**Protein abundance in wild-type Pseudomonas aeruginosa PA14 grown anaerobically on nitrate [1-384 of 2690]**

Wild-type Pseudomonas aeruginosa PA14 was grown without oxygen in LB broth with nitrate as the electron acceptor. It was then kept anaerobic for 8 hours in fresh LB without chlorate, as the untreated control in a study of chlorate toxicity. Chlorate harms cells once nitrate reductase turns it into chlorite, an oxidant that damages proteins, among other targets. Before digestion, the extracted proteins were deliberately oxidized with heavy-oxygen hydrogen peroxide, so that methionines already oxidized inside the cell could be told apart from those oxidized afterwards.

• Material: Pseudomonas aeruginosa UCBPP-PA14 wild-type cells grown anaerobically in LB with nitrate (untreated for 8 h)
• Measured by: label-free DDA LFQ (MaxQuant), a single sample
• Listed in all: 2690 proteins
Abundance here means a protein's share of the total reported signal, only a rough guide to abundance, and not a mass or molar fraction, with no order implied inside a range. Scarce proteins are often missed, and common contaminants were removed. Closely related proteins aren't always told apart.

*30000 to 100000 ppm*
• oprF (Major porin and structural outer membrane porin OprF)
• tuf1 (Elongation factor Tu)

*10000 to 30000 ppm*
• fliC (Flagellin)
• groEL (Chaperonin GroEL)
• narG (Nitrate reductase (quinone))
• nirS (Nitrite reductase)
• oprH (PhoP/Q and low Mg2+ inducible outer membrane prote)
• PA14_62690 (BON domain-containing protein)

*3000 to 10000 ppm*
• aceA (Pyruvate dehydrogenase E1 component)
• acnB (Aconitate hydratase B)
• ahpC (Alkyl hydroperoxide reductase C)
• arcA (Arginine deiminase)
• arcB (Ornithine carbamoyltransferase)
• atpA (ATP synthase subunit alpha)
• azu (Azurin)
• clpA (Putative ClpA/B protease ATP binding subunit)
• dnaK (Chaperone protein DnaK)
• dppA1 (Di/tripeptide-binding protein 1)
• dppA3 (Di/tripeptide-binding protein 3)
• etfB (Electron transfer flavoprotein beta-subunit)
• fusA1 (Elongation factor G)
• gdhB (Glutamate dehydrogenase)
• groES (Co-chaperonin GroES)
• htpG (Chaperone protein HtpG)
• hupB (DNA-binding protein HU)
• icd (Isocitrate dehydrogenase [NADP])
• katA (Catalase)
• moaB1 (Molybdenum cofactor biosynthesis protein B)
• mvaT (Transcriptional regulator MvaT, P16 subunit)
• ndk (Nucleoside diphosphate kinase)
• nirQ (Regulatory protein NirQ)
• nosZ (Nitrous-oxide reductase)
• nrdA (Ribonucleoside-diphosphate reductase)
• oprD (Basic amino acid, basic peptide and imipenem outer membrane porin OprD)
• oprE (Anaerobically-induced outer membrane porin OprE)
• oprG (Outer membrane protein OprG)
• oprL (Peptidoglycan-associated protein)
• PA14_16630 (Putative outer membrane protein, OmpA)
• PA14_21220 (Usp domain-containing protein)
• PA14_56590 (Putative universal stress protein)
• PA14_72540 (Vitamin B12-dependent ribonucleotide reductase)
• pilA (Pilin)
• pnp (Polyribonucleotide nucleotidyltransferase)
• prkA (AAA_PrkA domain-containing protein)
• putA (Bifunctional protein PutA)
• rplB (Large ribosomal subunit protein uL2)
• rplE (Large ribosomal subunit protein uL5)
• rplF (Large ribosomal subunit protein uL6)
• rplR (Large ribosomal subunit protein uL18)
• rpoA (DNA-directed RNA polymerase subunit alpha)
• rpoB (DNA-directed RNA polymerase subunit beta)
• rpoC (DNA-directed RNA polymerase subunit beta')
• rpsA (30S ribosomal protein S1)
• rpsC (Small ribosomal subunit protein uS3)
• rpsD (Small ribosomal subunit protein uS4)
• rpsG (Small ribosomal subunit protein uS7)
• sdhA (Succinate dehydrogenase flavoprotein subunit)
• sodB (Superoxide dismutase)
• sucC (Succinate--CoA ligase [ADP-forming] subunit beta)
• tsf (Elongation factor Ts)
• ybeJ (Putative binding protein component of ABC transporter)
• ygaU (Putative LysM domain protein)

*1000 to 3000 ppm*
• accC (Biotin carboxylase)
• aceF (Acetyltransferase component of pyruvate dehydrogenase complex)
• acnA (Aconitate hydratase)
• adhA (Alcohol dehydrogenase, zinc-containing)
• ahcY (Adenosylhomocysteinase)
• aldH (Putative aldehyde dehydrogenase)
• algP (Alginate regulatory protein AlgP)
• ansB (Glutaminase-asparaginase)
• aotJ (Arginine/ornithine binding protein AotJ)
• arcC (Carbamate kinase)
• argS (Arginine--tRNA ligase)
• aruC (Acetylornithine aminotransferase)
• aspS (Aspartate--tRNA(Asp/Asn) ligase)
• atpD (ATP synthase subunit beta)
• atpF (ATP synthase subunit b)
• carB (Carbamoyl-phosphate synthase large chain)
• clpB (Chaperone protein ClpB)
• cpbD (Chitin-binding protein CbpD)
• cspB (Putative major cold shock protein)
• csy3 (CRISPR-associated protein Csy3)
• dnaN (Beta sliding clamp)
• efp (Elongation factor P)
• eno (Enolase)
• ettA (Energy-dependent translational throttle protein EttA)
• fda (Fructose-1,6-bisphosphate aldolase)
• frr (Ribosome-recycling factor)
• fusA2 (Elongation factor G)
• gabT (4-aminobutyrate aminotransferase)
• gap2 (Glyceraldehyde-3-phosphate dehydrogenase-like protein)
• glcB (Malate synthase G)
• glnA (Glutamine synthetase)
• glnK (Nitrogen regulatory protein PII)
• greA (Transcription elongation factor GreA)
• guaA (GMP synthase [glutamine-hydrolyzing])
• guaB (Inosine-5-monophosphate dehydrogenase)
• hflC (Protein HflC)
• ilvC (Ketol-acid reductoisomerase (NADP(+)))
• infB (Translation initiation factor IF-2)
• iscS (Cysteine desulfurase IscS)
• lpdG (Dihydrolipoyl dehydrogenase)
• lptD (LPS-assembly protein LptD)
• lysS (Lysine--tRNA ligase)
• maeB (Malic enzyme)
• metE (5-methyltetrahydropteroyltriglutamate--homocysteine methyltransferase)
• metK (S-adenosylmethionine synthase)
• moaC (Cyclic pyranopterin monophosphate synthase)
• mucD (Periplasmic serine endoprotease DegP-like)
• narH (Respiratory nitrate reductase beta subuni)
• nirF (Heme d1 biosynthesis protein NirF)
• nrdB (Ribonucleoside-diphosphate reductase subunit beta)
• nrdD (Putative ribonucleotide reductase)
• nuoG (NADH-quinone oxidoreductase)
• nusA (Transcription termination/antitermination protein NusA)
• ompP1 (Putative outer membrane protein)
• osmC (Osmotically inducible protein OsmC)
• PA14_01490 (Putative hemolysin)
• PA14_05510 (UPF0312 protein PA14_05510)
• PA14_11140 (Putative nonribosomal peptide synthetase)
• PA14_47120 (Carboxypeptidase regulatory-like domain-containing protein)
• PA14_49410 (Probable cold-shock protein)
• PA14_50740 (Rick_17kDa_Anti domain-containing protein)
• PA14_50880 (Probable outer membrane protein)
• PA14_53200 (DUF2059 domain-containing protein)
• PA14_57570 (Ubiquinol-cytochrome c reductase iron-sulfur subunit)
• PA14_58330 (DUF541 domain-containing protein)
• PA14_70480 (Putative endoribonuclease L-PSP)
• PA14_72520 (ribonucleoside-diphosphate reductase)
• pagL (Lipid A deacylase)
• pepA (Probable cytosol aminopeptidase)
• pepN (Aminopeptidase N)
• phaF (Polyhydroxyalkanoate synthesis protein PhaF)
• ppsA (Phosphoenolpyruvate synthase)
• pykA (Pyruvate kinase)
• rne (Ribonuclease E)
• rplA (Large ribosomal subunit protein uL1)
• rplC (Large ribosomal subunit protein uL3)
• rplD (Large ribosomal subunit protein uL4)
• rplI (Large ribosomal subunit protein bL9)
• rplJ (Large ribosomal subunit protein uL10)
• rplK (Large ribosomal subunit protein uL11)
• rplM (Large ribosomal subunit protein uL13)
• rplN (Large ribosomal subunit protein uL14)
• rplO (Large ribosomal subunit protein uL15)
• rplP (Large ribosomal subunit protein uL16)
• rplQ (Large ribosomal subunit protein bL17)
• rplS (Large ribosomal subunit protein bL19)
• rplT (Large ribosomal subunit protein bL20)
• rplV (Large ribosomal subunit protein uL22)
• rplW (Large ribosomal subunit protein uL23)
• rplX (Large ribosomal subunit protein uL24)
• rplY (Large ribosomal subunit protein bL25)
• rpmA (Large ribosomal subunit protein bL27)
• rpmB (Large ribosomal subunit protein bL28)
• rpmG (50S ribosomal protein L33)
• rpoD (RNA polymerase sigma factor RpoD)
• rpsB (Small ribosomal subunit protein uS2)
• rpsH (Small ribosomal subunit protein uS8)
• rpsI (Small ribosomal subunit protein uS9)
• rpsJ (Small ribosomal subunit protein uS10)
• rpsK (Small ribosomal subunit protein uS11)
• rpsL (Small ribosomal subunit protein uS12)
• rpsM (Small ribosomal subunit protein uS13)
• rpsN (Small ribosomal subunit protein uS14)
• rpsO (Small ribosomal subunit protein uS15)
• rpsP (Small ribosomal subunit protein bS16)
• rpsQ (Small ribosomal subunit protein uS17)
• rpsR (Small ribosomal subunit protein bS18)
• rpsS (Small ribosomal subunit protein uS19)
• rpsU (Small ribosomal subunit protein bS21)
• serA (2-oxoglutarate reductase)
• sucA (Oxoglutarate dehydrogenase (succinyl-transferring))
• sucD (Succinate--CoA ligase)
• tal (Transaldolase)
• tig (Trigger factor)
• ubiU (Ubiquinone biosynthesis protein UbiU)
• wspR (Probable two-component response regulator)

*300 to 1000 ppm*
• adk (Adenylate kinase)
• aer (Aerotaxis receptor Aer)
• alaS (Alanine--tRNA ligase)
• algC (Phosphomannomutase/phosphoglucomutase)
• algR (Alginate biosynthesis regulatory protein AlgR)
• argG (Argininosuccinate synthase)
• aroE (Shikimate dehydrogenase (NADP(+)))
• aruD (N-succinylglutamate 5-semialdehyde dehydrogenase)
• astB (N-succinylarginine dihydrolase)
• atoB (Acetyl-CoA acetyltransferase)
• atpC (ATP synthase epsilon chain)
• atpG (ATP synthase gamma chain)
• bamA (Outer membrane protein assembly factor BamA)
• bamB (Outer membrane protein assembly factor BamB)
• betB (Betaine aldehyde dehydrogenase)
• bfrA (Bacterioferritin)
• bfrB (Bacterioferritin)
• bioA (Adenosylmethionine-8-amino-7-oxononanoate aminotransferase)
• braC (Branched-chain amino acid transport protein BraC)
• cas6f (CRISPR-associated endonuclease Cas6/Csy4)
• cheW (Putative purine-binding chemotaxis protein CheW)
• chiC (Chitinase)
• chpA (Histidine kinase)
• clpP (ATP-dependent Clp protease proteolytic subunit)
• csrA (Translational regulator CsrA)
• cueR (Putative transcriptional regulator)
• dadA (D-amino acid dehydrogenase)
• dapB (4-hydroxy-tetrahydrodipicolinate reductase)
• dsbA (Thiol:disulfide interchange protein DsbA)
• etfA (Electron transfer flavoprotein alpha-subunit)
• fabA (3-hydroxydecanoyl-[acyl-carrier-protein] dehydratase)
• fabB (3-oxoacyl-[acyl-carrier-protein] synthase 1)
• fabG (3-oxoacyl-[acyl-carrier-protein] reductase)
• fabH-2 (Putative 3-oxoacyl-(Acyl-carrier-protein) synthase III)
• fabV (Enoyl-[acyl-carrier-protein] reductase [NADH])
• fadB (Fatty acid oxidation complex subunit alpha)
• fadD1 (Long-chain-fatty-acid--CoA ligase)
• fimV (Motility hub protein FimV)
• flgM (Anti-sigma-28 factor)
• gabD (Succinate-semialdehyde dehydrogenase, NADP-dependent activity)
• gatA (Glutamyl-tRNA(Gln) amidotransferase subunit A)
• gatB (Aspartyl/glutamyl-tRNA(Asn/Gln) amidotransferase subunit B)
• gcvP2 (Glycine dehydrogenase (decarboxylating))
• gcvT2 (Glycine cleavage system T protein)
• glnS (Glutamine--tRNA ligase)
• glpK (Glycerol kinase)
• gltA (Citrate synthase)
• gltB (Glutamate synthase large chain)
• gltX (Glutamate--tRNA ligase)
• glyA (Serine hydroxymethyltransferase)
• glyS (Glycine--tRNA ligase beta subunit)
• gsp69 (Probable oxidoreductase)
• gyrA (DNA gyrase subunit A)
• gyrB (DNA gyrase subunit B)
• hemB (Delta-aminolevulinic acid dehydratase)
• hemF (Oxygen-dependent coproporphyrinogen-III oxidase)
• hemN (Coproporphyrinogen-III oxidase)
• hflK (Protein HflK)
• hfq (RNA-binding protein Hfq)
• hisS (Histidine--tRNA ligase)
• hscA (Chaperone protein HscA homolog)
• hslU (ATP-dependent protease ATPase subunit HslU)
• icmP (Insulin-cleaving metalloproteinase outer membrane)
• idh (Isocitrate dehydrogenase)
• ileS (Isoleucine--tRNA ligase)
• ilvE (Branched-chain-amino-acid aminotransferase)
• infC (Translation initiation factor IF-3)
• lasA (Protease LasA)
• leuS (Leucine--tRNA ligase)
• lon (Lon protease)
• lpdV (Dihydrolipoyl dehydrogenase)
• lptA (Lipopolysaccharide export system protein LptA)
• lptE (LPS-assembly lipoprotein LptE)
• metG (Methionine--tRNA ligase)
• mexA (RND multidrug efflux membrane fusion protein MexA)
• minD (Cell division inhibitor MinD)
• mmsA (Putative aldehyde dehydrogenase)
• moeA1 (Molybdopterin molybdenumtransferase)
• mreB (Cell shape-determining protein MreB)
• mscL (Large-conductance mechanosensitive channel)
• murA (UDP-N-acetylglucosamine 1-carboxyvinyltransferase)
• napA (Periplasmic nitrate reductase)
• nirN (Putative c-type cytochrome)
• norC (Nitric-oxide reductase subunit C)
• norD (Putative dinitrification protein NorD)
• nuoC (NADH-quinone oxidoreductase subunit C/D)
• nuoF (NADH-quinone oxidoreductase subunit F)
• ompH (Putative outer membrane efflux protein)
• ompR (Two-component response regulator OmpR)
• opgG (Glucans biosynthesis protein G)
• oprM (Major intrinsic multiple antibiotic resistance efflux outer membrane protein OprM)
• oprQ (Putative outer membrane porin, OprD family)
• orfH (UDP-N-acetyl-D-mannosaminuronate dehydrogenase)
• orfK (Putative UDP-N-acetylglucosamine 2-epimerase)
• PA14_00470 (Dodecin flavoprotein)
• PA14_01730 (Polyphosphate kinase)
• PA14_01970 (Putative RND efflux transporter)
• PA14_02220 (Putative chemotaxis transducer)
• PA14_02450 (Putative NAD(P) transhydrogenase, subunit alpha part 1)
• PA14_04300 (DUF1508 domain-containing protein)
• PA14_05060 (DUF4426 domain-containing protein)
• PA14_05220 (Cystathionine beta-synthase)
• PA14_06600 (Putative acyl-CoA dehydrogenase)
• PA14_06990 (Putative exported protein)
• PA14_07660 (UPF0229 protein PA14_07660)
• PA14_11630 (Histidine kinase)
• PA14_11810 (Putative aldehyde dehydrogenase)
• PA14_12900 (Histone-like protein HU form N)
• PA14_16190 (AAA family ATPase)
• PA14_16260 (Putative oxidoreductase, FAD/FMN-binding)
• PA14_16370 (Putative membrane protein)
• PA14_17580 (XFP_N domain-containing protein)
• PA14_20750 (Putative chemotaxis signal transduction protein)
• PA14_21020 (Putative non-ribosomal peptide synthetase)
• PA14_21175 (Putative ABC-type phosphate/phosphonate transport system, periplasmic component)
• PA14_21820 (Peptidyl-prolyl cis-trans isomerase)
• PA14_23420 (Putative zinc-binding dehydrogenase)
• PA14_24620 (Uncharacterized protein)
• PA14_24770 (DUF883 domain-containing protein)
• PA14_27000 (Putative methyl-accepting chemotaxis protein)
• PA14_28050 (Putative methyl-accepting chemotaxis protein)
• PA14_29590 (Putative transcriptional regulator)
• PA14_30800 (Putative nitroreductase)
• PA14_31530 (Putative acyl-CoA thiolase)
• PA14_31770 (Putative oxidoreductase)
• PA14_32280 (Immunity protein Imm33 domain-containing protein)
• PA14_41640 (Putative 4-hydroxy-4-methyl-2-oxoglutarate aldolase)
• PA14_46830 (YCII domain-containing protein)
• PA14_49420 (Histidine kinase)
• PA14_49900 (Probable outer membrane protein)
• PA14_51260 (Putative lipoprotein)
• PA14_51810 (Probable transcriptional regulatory protein PA14_51810)
• PA14_51830 (Probable dna-binding stress protein)
• PA14_52060 (Dehydrogenase)
• PA14_53040 (MliC domain-containing protein)
• PA14_53970 (Aconitate hydratase)
• PA14_54640 (Probable enoyl-CoA hydratase/isomerase)
• PA14_56220 (Putative universal stress protein)
• PA14_57130 (Nucleotide-binding protein PA14_57130)
• PA14_57540 (Putative cytochrome c1)
• PA14_61390 (Putative lipoprotein)
• PA14_62230 (APH domain-containing protein)
• PA14_64030 (DUF2333 family protein)
• PA14_64520 (Putative bacterioferritin)
• PA14_67975 (Putative outer membrane biogenesis protein)
• PA14_68810 (Putative adenylate cyclase)
• PA14_70010 (Putative endoribonuclease L-PSP family protein)
• PA14_72640 (Putative ABC transporter, periplasmic binding protein)
• PA14_72890 (Putative transcriptional regulator)
• pchI (Putative ATP-binding component of ABC transporter)
• pckA (Phosphoenolpyruvate carboxykinase (ATP))
• pctA (Chemotactic transducer PctA)
• pctB (Chemotactic transducer PctB)
• pctC (Chemotactic transducer PctC)
• pfpI (Protease PfpI)
• pgk (Phosphoglycerate kinase)
• phzS (Flavin-containing monooxygenase)
• pilJ (Type IV pili methyl-accepting chemotaxis transducer PilJ)
• pilQ (Type 4 fimbrial biogenesis outer membrane protein PilQ)
• pilY1 (Type IV pilus biogenesis factor PilY1)
• ppa (Inorganic pyrophosphatase)
• ppiB (Peptidyl-prolyl cis-trans isomerase)
• ppk (Polyphosphate kinase)
• proS (Proline--tRNA ligase)
• prpB (2-methylisocitrate lyase)
• prpC (Citrate synthase)
• pta (Phosphate acetyltransferase)
• purA (Adenylosuccinate synthetase)
• purC (Phosphoribosylaminoimidazole-succinocarboxamide synthase)
• purL (Phosphoribosylformylglycinamidine synthase)
• pyrG (CTP synthase)
• qor (Quinone oxidoreductase)
• rho (Transcription termination factor Rho)
• rmlA (Glucose-1-phosphate thymidylyltransferase)
• rmlB (dTDP-glucose 4,6-dehydratase)
• rnr (Ribonuclease R)
• rplU (Large ribosomal subunit protein bL21)
• rpmD (Large ribosomal subunit protein uL30)
• rpsE (Small ribosomal subunit protein uS5)
• sdhB (Succinate dehydrogenase (B subunit))
• secA (Protein translocase subunit SecA)
• secD (Protein translocase subunit SecD)
• secY (Protein translocase subunit SecY)
• serS (Serine--tRNA ligase)
• spuC (Putrescine aminotransferase)
• spuD (Putrescine-binding periplasmic protein SpuD)
• ssb (Single-stranded DNA-binding protein)
• sthA (Soluble pyridine nucleotide transhydrogenase)
• sucB (Dihydrolipoyllysine-residue succinyltransferase component of 2-oxoglutarate dehydrogenase complex)
• surA (Chaperone SurA)
• thrS (Threonine--tRNA ligase)
• tktA (Transketolase)
• tolB (Tol-Pal system protein TolB)
• topA (DNA topoisomerase 1)
• tpx (Thiol peroxidase)
• typA (50S ribosomal subunit assembly factor BipA)
• tyrB (Aminotransferase)
• ubiB (Probable protein kinase UbiB)
• ubiE (Ubiquinone/menaquinone biosynthesis C-methyltransferase UbiE)
• ubiT (Ubiquinone biosynthesis accessory factor UbiT)
• uspA (Putative universal stress protein)
• valS (Valine--tRNA ligase)
• yafH (Acyl-coenzyme A dehydrogenase)
• yajC (Sec translocon accessory complex subunit YajC)
• yhfP (Putative alcohol dehydrogenase, zinc-containing)
• yhiI (Putative membrane fusion protein)

Besides the major porin OprF, elongation factor Tu and GroEL, the top of the list holds the denitrification enzymes nitrite reductase (NirS), nitrate reductase (NarG) and nitrous-oxide reductase (NosZ). The arginine deiminase pathway enzymes ArcA and ArcB, which support anaerobic energy generation, also rank high. Together these fit cells respiring nitrate in the absence of oxygen.